# Auranofin-treated versus untreated human RKO colon carcinoma cells: protein changes

Human RKO colon carcinoma cells were treated for 48 h with auranofin at a concentration that kills about half the cells, then compared with untreated cells. Auranofin is a gold(I) antirheumatic drug under study as an anticancer agent. Its main known target is the selenoenzyme thioredoxin reductase 1, and inhibiting that enzyme disturbs the cell's redox balance.

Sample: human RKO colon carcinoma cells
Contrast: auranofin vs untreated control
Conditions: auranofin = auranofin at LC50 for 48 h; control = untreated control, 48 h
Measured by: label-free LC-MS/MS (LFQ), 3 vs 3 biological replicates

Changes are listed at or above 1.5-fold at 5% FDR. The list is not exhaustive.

Of 4020 proteins compared, 2 were higher and 1 lower in “auranofin” than in “control”.

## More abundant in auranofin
HMOX1, Heme oxygenase 1; 3.9-fold, 3/3 agree, q=0.04
NQO1, NAD(P)H dehydrogenase [quinone] 1; 2-fold, 3/3 agree, q=0.04

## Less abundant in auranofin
TXNL1, Thioredoxin-like protein 1; 15-fold, 3/3 agree, q=0.002

Three proteins pass the test for change. HMOX1 and NQO1 rise; both are classic targets of the NRF2 antioxidant response that electrophiles and oxidative stress switch on. Thioredoxin-like protein 1 (TXNL1) falls steeply.